== Drosophila melanogaster fiz (Fezzik, isoform A) ==

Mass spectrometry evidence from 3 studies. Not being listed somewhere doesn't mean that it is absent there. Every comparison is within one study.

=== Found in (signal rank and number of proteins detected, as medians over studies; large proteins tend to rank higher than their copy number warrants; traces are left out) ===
larva	#390 of 5100 (2 studies, 130 to 660)
prepupa	#510 of 6900 (1 study)
flight muscle	#1500 of 2200 (1 study)

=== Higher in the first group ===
POLγ exonuclease-deficient mtDNA mutator vs tamas wild-type control — fat body of third instar Drosophila melanogaster larvae — 1.5x (n=4)

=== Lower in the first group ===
Lsp2 knockdown vs control — Drosophila melanogaster prepupae — 1.6x (n=6)